Solanum lycopersicum PsbQ (16 kDa subunit of oxygen evolving system of photosystem II)

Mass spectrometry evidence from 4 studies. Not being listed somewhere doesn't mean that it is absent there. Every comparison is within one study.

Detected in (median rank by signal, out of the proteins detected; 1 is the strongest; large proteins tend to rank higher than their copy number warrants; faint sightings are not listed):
leaf: #10 of 2100 (1 study)
stamen: #470 of 2100 (1 study)

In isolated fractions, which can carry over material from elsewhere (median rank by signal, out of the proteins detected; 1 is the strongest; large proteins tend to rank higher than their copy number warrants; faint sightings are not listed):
phloem exudate: #160 of 1900 (1 study)
leaf, apoplast: #96 of 520 (1 study)